L-tyrosine decarboxylase (tdc), Enterococcus faecalis

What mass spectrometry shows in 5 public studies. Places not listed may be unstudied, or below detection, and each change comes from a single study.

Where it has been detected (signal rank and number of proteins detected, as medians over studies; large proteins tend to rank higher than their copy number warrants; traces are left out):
- cultured cells: rank 70 of 1700 (3 studies, 57 to 370)
- biofilm (Proteus mirabilis with Enterococcus faecalis): rank 1000 of 5000 (1 study)
- biofilm (Proteus mirabilis with Escherichia coli with Enterococcus faecalis): rank 1400 of 5700 (1 study)

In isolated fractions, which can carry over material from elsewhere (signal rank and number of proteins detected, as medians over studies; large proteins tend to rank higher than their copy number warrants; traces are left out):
- cultured cells, soluble fraction: rank 160 of 1500 (1 study)

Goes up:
- 4 h vs 1 h after dilution into fresh BHI [Enterococcus faecalis OG1RF cultures in BHI broth]: 2.2× (n=3)
- 6 h vs 1 h after dilution into fresh BHI [Enterococcus faecalis OG1RF cultures in BHI broth]: 1.8× (n=3)